# SAUSA300_2100 (Lytic regulatory protein) in Staphylococcus aureus

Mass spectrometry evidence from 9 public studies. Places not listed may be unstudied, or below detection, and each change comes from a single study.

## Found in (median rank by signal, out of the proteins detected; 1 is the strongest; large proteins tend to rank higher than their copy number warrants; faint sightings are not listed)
* cultured cells | no. 490 of 1400 (7 studies, 310 to 1000)

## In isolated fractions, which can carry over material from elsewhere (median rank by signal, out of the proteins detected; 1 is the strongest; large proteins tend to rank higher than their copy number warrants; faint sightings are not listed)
* cultured cells, cell surface | no. 93 of 560 (1 study)

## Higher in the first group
* Stk1 (pknB) disruption vs control sdrE disruption [Staphylococcus aureus USA300 JE2 transposon mutants grown overnight in Todd Hewitt broth]: 2-fold (n=4)
* cefazolin (16 µg/mL) vs untreated [Staphylococcus aureus USA300 JE2 cultures in BHI broth]: 1.6-fold (n=3)
* growth in milk vs growth on bovine serum [Staphylococcus aureus JE2 (MRSA) cultures grown on agar]: 1.8-fold (n=5)

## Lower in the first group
* 16 h vs 3 h of growth [cells of Staphylococcus aureus USA300 LAC grown in TSB]: 1.8-fold (n=4)

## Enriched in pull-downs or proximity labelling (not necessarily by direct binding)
* probe A-PM-P1 50 µM vs DMSO [probe-labelled Staphylococcus aureus USA300 cells, avidin pull-down]: 4-fold (n=4)
* probe Cl-PM-P1 10 µM vs DMSO [probe-labelled Staphylococcus aureus USA300 cells, avidin pull-down]: 6-fold (n=4)